# TG 16:0_16:1_16:1

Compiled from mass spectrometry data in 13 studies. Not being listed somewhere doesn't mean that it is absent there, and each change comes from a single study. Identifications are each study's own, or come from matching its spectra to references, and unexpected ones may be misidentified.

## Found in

* ear skin (Mus musculus) — 2 studies
* right ventricle (Ovis aries) — 2 studies
* whole organism (Caenorhabditis elegans) — 1 study
* head (Drosophila melanogaster) — 1 study
* bone (Homo sapiens) — 1 study
* superior frontal grey matter (Homo sapiens) — 1 study
* superior frontal white matter (Homo sapiens) — 1 study
* superior parietal grey matter (Homo sapiens) — 1 study
* superior parietal white matter (Homo sapiens) — 1 study
* blood plasma (Homo sapiens) — 1 study
* adipocyte spheroids (Homo sapiens) — 1 study
* blood plasma (Mus musculus) — 1 study

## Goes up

* newborn (day of birth) vs near-term fetus (gestational day 142), in right ventricle heart tissue of near-term fetal and newborn sheep: 2.5× (n=7)
* 3 days after induction of differentiation vs preadipocytes, in primary human subcutaneous white preadipocytes expanded in culture and differentiated into adipocytes: 13× (n=3)
* tif-IA RNAi vs control RNAi, day 12 of adulthood, in whole Caenorhabditis elegans worms fed RNAi bacteria: 1.6× (n=5)

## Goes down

* Spade vs wild type at 8 weeks, in ear skin of mice at 8 weeks of age: 1.5× (n=4)
* Spade vs wild type at 10 weeks, in ear skin of mice at 10 weeks of age: 2.5× (n=3)
* mFOLFIRINOX for 24 h vs vehicle, in human MiaPaCa-2 pancreatic cancer cells: 2.4× (n=3)
* ncl-1 RNAi vs control RNAi, day 12 of adulthood, in whole Caenorhabditis elegans worms fed RNAi bacteria: 1.6× (n=5)
* day 12 vs day 2 of adulthood, control RNAi, in whole Caenorhabditis elegans worms fed RNAi bacteria: 2× (n=5)